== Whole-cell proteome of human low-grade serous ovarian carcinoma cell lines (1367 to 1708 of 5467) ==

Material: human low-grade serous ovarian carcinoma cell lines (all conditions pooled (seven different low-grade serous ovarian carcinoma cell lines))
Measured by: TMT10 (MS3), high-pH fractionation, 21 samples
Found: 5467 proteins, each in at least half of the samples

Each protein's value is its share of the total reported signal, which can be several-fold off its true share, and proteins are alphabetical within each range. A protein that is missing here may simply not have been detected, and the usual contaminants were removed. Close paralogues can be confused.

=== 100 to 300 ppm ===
Putative protein-lysine deacylase ABHD14B (ABHD14B); Actin-binding LIM protein 1 (ABLIM1); Golgi resident protein GCP60 (ACBD3); Aflatoxin B1 aldehyde reductase member 2 (AKR7A2); Aldehyde dehydrogenase, mitochondrial (ALDH2); Rho GTPase-activating protein 17 (ARHGAP17); PRA1 family protein 3 (ARL6IP5); Outer mitochondrial transmembrane helix translocase (ATAD1); V-type proton ATPase subunit C 1 (ATP6V1C1); V-type proton ATPase subunit H (ATP6V1H); Ataxin-2 (ATXN2); BAG family molecular chaperone regulator 3 (BAG3); Large proline-rich protein BAG6 (BAG6).
Mitotic checkpoint protein BUB3 (BUB3); Centrosomal protein of 85 kDa (CEP85); Cofilin-2 (CFL2); Chromatin target of PRMT1 protein (CHTOP); Protein canopy homolog 2 (CNPY2); Procollagen galactosyltransferase 1 (COLGALT1); Copine-1 (CPNE1); C-terminal-binding protein 1 (CTBP1); Dipeptidyl peptidase 1 (CTSC); Cullin-4A (CUL4A); Cytoplasmic FMR1-interacting protein 1 (CYFIP1); Putative hydrolase DDAH2 (DDAH2); D-dopachrome decarboxylase (DDT).
ATP-dependent RNA helicase DDX24 (DDX24); ATP-dependent RNA helicase DDX39A (DDX39A); Diacylglycerol kinase alpha (DGKA); DnaJ homolog subfamily C member 9 (DNAJC9); Dual specificity protein phosphatase 3 (DUSP3); Dynein light chain roadblock-type 1 (DYNLRB1); Eukaryotic translation initiation factor 3 subunit F (EIF3F); Eukaryotic translation initiation factor 3 subunit L (EIF3L); Echinoderm microtubule-associated protein-like 4 (EML4); Protein enabled homolog (ENAH); Band 4.1-like protein 1 (EPB41L1); Ephrin type-A receptor 2 (EPHA2); ELKS/Rab6-interacting/CAST family member 1 (ERC1).
Flotillin-1 (FLOT1); Forkhead box protein K1 (FOXK1); Tissue alpha-L-fucosidase (FUCA1); Beta-galactosidase (GLB1); Golgi apparatus protein 1 (GLG1); Guanine nucleotide-binding protein G(I)/G(S)/G(O) subunit gamma-5 (GNG5); Glucosamine-6-phosphate deaminase 1 (GNPDA1); Growth factor receptor-bound protein 2 (GRB2); G-rich sequence factor 1 (GRSF1); GTP-binding protein 4 (GTPBP4); Histone deacetylase 2 (HDAC2); Intercellular adhesion molecule 1 (ICAM1); Insulin-degrading enzyme (IDE).
Interleukin-18 (IL18); IST1 homolog (IST1); Kinesin-like protein KIF2A (KIF2A); Importin subunit alpha-3 (KPNA4); KRR1 small subunit processome component homolog (KRR1); Laminin subunit gamma-2 (LAMC2); Lysosome-associated membrane glycoprotein 2 (LAMP2); Delta(14)-sterol reductase LBR (LBR); Protein ERGIC-53 (LMAN1); Leucyl-cystinyl aminopeptidase (LNPEP); Acyl-protein thioesterase 1 (LYPLA1); Cation-dependent mannose-6-phosphate receptor (M6PR); Protein mago nashi homolog 2 (MAGOHB).
DNA replication licensing factor MCM2 (MCM2); MICAL-like protein 1 (MICALL1); Protein MIX23 (MIX23); Large ribosomal subunit protein bL17m (MRPL17); Small ribosomal subunit protein mS22 (MRPS22); Small ribosomal subunit protein mS31 (MRPS31); Small ribosomal subunit protein uS9m (MRPS9); DNA mismatch repair protein Msh2 (MSH2); DNA mismatch repair protein Msh6 (MSH6); Cytochrome c oxidase subunit NDUFA4 (NDUFA4); NADH dehydrogenase [ubiquinone] 1 alpha subcomplex subunit 6 (NDUFA6); NADH dehydrogenase [ubiquinone] 1 alpha subcomplex subunit 9, mitochondrial (NDUFA9); NADH dehydrogenase [ubiquinone] iron-sulfur protein 3, mitochondrial (NDUFS3).
Nitric oxide synthase-interacting protein (NOSIP); Nuclear pore complex protein Nup153 (NUP153); Ornithine aminotransferase, mitochondrial (OAT); Prolyl 4-hydroxylase subunit alpha-1 (P4HA1); Prolyl 4-hydroxylase subunit alpha-2 (P4HA2); Alpha-parvin (PARVA); Programmed cell death protein 6 (PDCD6); Phosphoribosylformylglycinamidine synthase (PFAS); PHD finger protein 6 (PHF6); Mitochondrial-processing peptidase subunit alpha (PMPCA); Peptidyl-prolyl cis-trans isomerase H (PPIH); Proline-rich protein PRCC (PRCC); Peroxiredoxin-4 (PRDX4).
Protein PRRC1 (PRRC1); 26S proteasome non-ATPase regulatory subunit 13 (PSMD13); 26S proteasome non-ATPase regulatory subunit 3 (PSMD3); Proteasome inhibitor PI31 subunit (PSMF1); Prostaglandin reductase 1 (PTGR1); Tyrosine-protein phosphatase non-receptor type 23 (PTPN23); Dihydropteridine reductase (QDPR); Ras-related protein Rab-13 (RAB13); Ras-related protein Rab-2A (RAB2A); RNA-binding protein 28 (RBM28); RNA-binding protein 3 (RBM3); Transforming protein RhoA (RHOA); Ribosome biogenesis regulatory protein homolog (RRS1).
RUN and FYVE domain-containing protein 1 (RUFY1); Sec1 family domain-containing protein 1 (SCFD1); SEC14-like protein 2 (SEC14L2); STE20-like serine/threonine-protein kinase (SLK); SWI/SNF-related matrix-associated actin-dependent regulator of chromatin subfamily A member 4 (SMARCA4); Small nuclear ribonucleoprotein G (SNRPG); Protein SON (SON); Spartin (SPART); SPATS2-like protein (SPATS2L); Signal recognition particle subunit SRP68 (SRP68); Signal recognition particle receptor subunit beta (SRPRB); Signal transducing adapter molecule 1 (STAM); Stomatin-like protein 2, mitochondrial (STOML2).
Nesprin-2 (SYNE2); Tripeptidyl-peptidase 2 (TPP2); Tubulin--tyrosine ligase-like protein 12 (TTLL12); Tubulin alpha-1C chain (TUBA1C); Thioredoxin-like protein 1 (TXNL1); U2 snRNP-associated SURP motif-containing protein (U2SURP); Ubiquitin-conjugating enzyme E2 variant 1 (UBE2V1); Ubiquitin-like domain-containing CTD phosphatase 1 (UBLCP1); Ubiquitin carboxyl-terminal hydrolase 10 (USP10); Ubiquitin carboxyl-terminal hydrolase 7 (USP7); Vacuolar protein sorting-associated protein VTA1 homolog (VTA1); WD repeat-containing protein 5 (WDR5); Exportin-1 (XPO1).
Zinc finger RNA-binding protein (ZFR).

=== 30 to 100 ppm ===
Palmitoyl-protein thioesterase ABHD10, mitochondrial (ABHD10); Disintegrin and metalloproteinase domain-containing protein 10 (ADAM10); Disintegrin and metalloproteinase domain-containing protein 9 (ADAM9); Delta-1-pyrroline-5-carboxylate dehydrogenase, mitochondrial (ALDH4A1); Fructose-bisphosphate aldolase C (ALDOC); Dolichyl-phosphate beta-glucosyltransferase (ALG5); AP-3 complex subunit delta-1 (AP3D1); AP-3 complex subunit mu-1 (AP3M1); MICOS complex subunit MIC27 (APOOL); Arfaptin-1 (ARFIP1); Rho guanine nucleotide exchange factor 1 (ARHGEF1); Plasma membrane calcium-transporting ATPase 1 (ATP2B1); ATP synthase F(1) complex subunit epsilon, mitochondrial (ATP5F1E); Apoptosis regulator BAX (BAX); Pre-mRNA-splicing factor SPF27 (BCAS2); Myc box-dependent-interacting protein 1 (BIN1); Ribosome biogenesis protein BMS1 homolog (BMS1); Calcium-binding protein 39 (CAB39); Calcium/calmodulin-dependent protein kinase type II subunit gamma (CAMK2G); Cystathionine beta-synthase-like protein (CBSL); CD63 antigen (CD63); Ceramide transfer protein (CERT1).
CDGSH iron-sulfur domain-containing protein 1 (CISD1); Creatine kinase U-type, mitochondrial (CKMT1A); ATP-dependent clpX-like chaperone, mitochondrial (CLPX); COP9 signalosome complex subunit 5 (COPS5); Serine/threonine-protein phosphatase CPPED1 (CPPED1); Carnitine O-palmitoyltransferase 2, mitochondrial (CPT2); Adapter molecule crk (CRK); Tyrosine-protein kinase CSK (CSK); Casein kinase II subunit alpha (CSNK2A1); Transcriptional repressor CTCF (CTCF); Beta-catenin-like protein 1 (CTNNBL1); Cullin-1 (CUL1); CYFIP-related Rac1 interactor B (CYRIB); Dynactin subunit 3 (DCTN3); Dynactin subunit 4 (DCTN4); ATP-dependent RNA helicase DDX54 (DDX54); ATP-dependent RNA helicase DHX30 (DHX30); DnaJ homolog subfamily B member 11 (DNAJB11); DnaJ homolog subfamily C member 10 (DNAJC10); Dolichol-phosphate mannosyltransferase subunit 1 (DPM1); Deoxyuridine 5'-triphosphate nucleotidohydrolase, mitochondrial (DUT); Cytoplasmic dynein 2 heavy chain 1 (DYNC2H1).
EH domain-containing protein 2 (EHD2); Peroxisomal bifunctional enzyme (EHHADH); Transcription and mRNA export factor ENY2 (ENY2); Epoxide hydrolase 1 (EPHX1); Epidermal growth factor receptor kinase substrate 8-like protein 1 (EPS8L1); Epithelial splicing regulatory protein 1 (ESRP1); Exosome complex component 10 (EXOSC10); Protein NOXP20 (FAM114A1); Protein FAM136A (FAM136A); Protein FAM50A (FAM50A); FERM, ARHGEF and pleckstrin domain-containing protein 1 (FARP1); Pre-mRNA 3'-end-processing factor FIP1 (FIP1L1); Formin-binding protein 1-like (FNBP1L); Folate receptor alpha (FOLR1); UDP-glucose 4-epimerase (GALE); Guanylate-binding protein 2 (GBP2); Gamma-glutamylcyclotransferase (GGCT); Glia maturation factor beta (GMFB); Nucleolar GTP-binding protein 2 (GNL2); Golgin subfamily A member 2 (GOLGA2); Gasdermin-E (GSDME); Very-long-chain (3R)-3-hydroxyacyl-CoA dehydratase 3 (HACD3).
Hepatoma-derived growth factor-related protein 2 (HDGFL2); Adenosine 5'-monophosphoramidase HINT2 (HINT2); Heterogeneous nuclear ribonucleoprotein H3 (HNRNPH3); Hypoxanthine-guanine phosphoribosyltransferase (HPRT1); Protein HTATIP2 (HTATIP2); Protein Red (IK); Inhibitor of nuclear factor kappa-B kinase-interacting protein (IKBIP); Sickle tail protein homolog (KIAA1217); Importin subunit alpha-7 (KPNA6); La-related protein 7 (LARP7); Inner nuclear membrane protein Man1 (LEMD3); Leucine-rich repeat flightless-interacting protein 2 (LRRFIP2); U6 snRNA-associated Sm-like protein LSm7 (LSM7); Luc7-like protein 3 (LUC7L3); Cell growth-regulating nucleolar protein (LYAR); Ensconsin (MAP7); MICOS complex subunit MIC13 (MICOS13); U3 small nucleolar ribonucleoprotein protein MPP10 (MPHOSPH10); Large ribosomal subunit protein uL14m (MRPL14); Large ribosomal subunit protein uL24m (MRPL24); Large ribosomal subunit protein uL3m (MRPL3); Large ribosomal subunit protein mL46 (MRPL46).
Large ribosomal subunit protein uL29m (MRPL47); Large ribosomal subunit protein mL66 (MRPS18A); Small ribosomal subunit protein mS34 (MRPS34); mRNA turnover protein 4 homolog (MRTO4); Bifunctional methylenetetrahydrofolate dehydrogenase/cyclohydrolase, mitochondrial (MTHFD2); Unconventional myosin-Ie (MYO1E); N-alpha-acetyltransferase 10 (NAA10); Nibrin (NBN); Nck-associated protein 1 (NCKAP1); NADH dehydrogenase [ubiquinone] 1 alpha subcomplex subunit 2 (NDUFA2); NADH dehydrogenase [ubiquinone] 1 beta subcomplex subunit 10 (NDUFB10); NADH dehydrogenase [ubiquinone] 1 beta subcomplex subunit 9 (NDUFB9); NADH dehydrogenase [ubiquinone] iron-sulfur protein 4, mitochondrial (NDUFS4); NADH dehydrogenase [ubiquinone] iron-sulfur protein 6, mitochondrial (NDUFS6); NHL repeat-containing protein 2 (NHLRC2); Protein NipSnap homolog 2 (NIPSNAP2); Normal mucosa of esophagus-specific gene 1 protein (NMES1); U3 small nucleolar RNA-associated protein NOL7 (NOL7); H/ACA ribonucleoprotein complex subunit 3 (NOP10); Nucleoporin p54 (NUP54); Oxysterol-binding protein-related protein 3 (OSBPL3); Platelet-activating factor acetylhydrolase IB subunit alpha1 (PAFAH1B3).
Serine/threonine-protein kinase PAK 4 (PAK4); Paired box protein Pax-8 (PAX8); Protein PBDC1 (PBDC1); [Pyruvate dehydrogenase [acetyl-transferring]]-phosphatase 1, mitochondrial (PDP1); Sister chromatid cohesion protein PDS5 homolog A (PDS5A); Xaa-Pro dipeptidase (PEPD); Profilin-2 (PFN2); Phosphopentomutase (PGM2); Phosphoacetylglucosamine mutase (PGM3); Peptidyl-prolyl cis-trans isomerase NIMA-interacting 1 (PIN1); Phosphatidylinositol transfer protein beta isoform (PITPNB); Putative phospholipase B-like 2 (PLBD2); Pleckstrin homology domain-containing family H member 2 (PLEKHH2); Mitochondrial-processing peptidase subunit beta (PMPCB); DNA-directed RNA polymerase II subunit RPB1 (POLR2A); DNA-directed RNA polymerase II subunit RPB2 (POLR2B); Serine/threonine-protein phosphatase 5 (PPP5C); Interferon-inducible double-stranded RNA-dependent protein kinase activator A (PRKRA); Protein arginine N-methyltransferase 1 (PRMT1); U4/U6 small nuclear ribonucleoprotein Prp3 (PRPF3); U4/U6 small nuclear ribonucleoprotein Prp4 (PRPF4); Ribose-phosphate pyrophosphokinase 1 (PRPS1).
PC4 and SFRS1-interacting protein (PSIP1); 26S proteasome non-ATPase regulatory subunit 8 (PSMD8); Focal adhesion kinase 1 (PTK2); Pumilio homolog 3 (PUM3); Nicotinate-nucleotide pyrophosphorylase [carboxylating] (QPRT); Ras-related protein Rab-10 (RAB10); Ras-related protein Rab-5A (RAB5A); Ras-related protein Rab-5B (RAB5B); Ras-related C3 botulinum toxin substrate 2 (RAC2); Double-strand-break repair protein rad21 homolog (RAD21); Ras-related protein Rap-2b (RAP2B); Splicing factor 45 (RBM17); Replication factor C subunit 4 (RFC4); Mitochondrial Rho GTPase 2 (RHOT2); RNA-binding protein with serine-rich domain 1 (RNPS1); Replication protein A 32 kDa subunit (RPA2); Ribosomal protein uL30-like (RPL7L1); Regulation of nuclear pre-mRNA domain-containing protein 1B (RPRD1B); Small ribosomal subunit protein eS28 (RPS28); Ribosomal protein S6 kinase alpha-1 (RPS6KA1); Ras-related protein R-Ras (RRAS); RRP12-like protein (RRP12).
Ribosomal RNA processing protein 1 homolog B (RRP1B); Ras suppressor protein 1 (RSU1); RNA 3'-terminal phosphate cyclase (RTCA); Scaffold attachment factor B1 (SAFB); Histone deacetylase complex subunit SAP18 (SAP18); Syntenin-1 (SDCBP); Stromal cell-derived factor 2 (SDF2); Protein transport protein Sec16A (SEC16A); SEC23-interacting protein (SEC23IP); Serpin B9 (SERPINB9); Sideroflexin-1 (SFXN1); SH3 domain-binding glutamic acid-rich-like protein 3 (SH3BGRL3); Endophilin-B2 (SH3GLB2); SH3 domain-containing kinase-binding protein 1 (SH3KBP1); Serine hydroxymethyltransferase, cytosolic (SHMT1); Mitochondrial glutamate carrier 1 (SLC25A22); Sulfate transporter (SLC26A2); SAFB-like transcription modulator (SLTM); U5 small nuclear ribonucleoprotein 40 kDa protein (SNRNP40); Small nuclear ribonucleoprotein F (SNRPF); Sperm-associated antigen 1 (SPAG1); Kunitz-type protease inhibitor 1 (SPINT1).
Serine palmitoyltransferase 1 (SPTLC1); SRSF protein kinase 1 (SRPK1); CMP-N-acetylneuraminate-poly-alpha-2,8-sialyltransferase (ST8SIA4); Signal transducer and activator of transcription 2 (STAT2); Signal transducer and activator of transcription 6 (STAT6); Double-stranded RNA-binding protein Staufen homolog 2 (STAU2); Dolichyl-diphosphooligosaccharide--protein glycosyltransferase subunit STT3B (STT3B); Syntaxin-7 (STX7); Inactive C-alpha-formylglycine-generating enzyme 2 (SUMF2); Transcription elongation factor SPT5 (SUPT5H); Tapasin (TAPBP); Thimet oligopeptidase (THOP1); Mitochondrial import inner membrane translocase subunit Tim13 (TIMM13); Mitochondrial import inner membrane translocase subunit Tim8 A (TIMM8A); Transmembrane 9 superfamily member 3 (TM9SF3); Translation machinery-associated protein 7 (TMA7); Calcium load-activated calcium channel (TMCO1); Voltage-gated monoatomic cation channel TMEM109 (TMEM109); Triple functional domain protein (TRIO); TRIO and F-actin-binding protein (TRIOBP); Multifunctional methyltransferase subunit TRM112-like protein (TRMT112); Thiosulfate sulfurtransferase (TST).
Ubiquitin-like modifier-activating enzyme 5 (UBA5); Ubiquitin-conjugating enzyme E2 D3 (UBE2D3); Ubiquitin-conjugating enzyme E2 K (UBE2K); Ubiquilin-1 (UBQLN1); UBX domain-containing protein 7 (UBXN7); Utrophin (UTRN); Deubiquitinating protein VCPIP1 (VCPIP1); Tryptophan--tRNA ligase, mitochondrial (WARS2); Actin-binding protein WASF2 (WASF2); Transcriptional coactivator YAP1 (YAP1); Y-box-binding protein 3 (YBX3); Zinc finger CCCH domain-containing protein 14 (ZC3H14); Zinc finger protein 638 (ZNF638).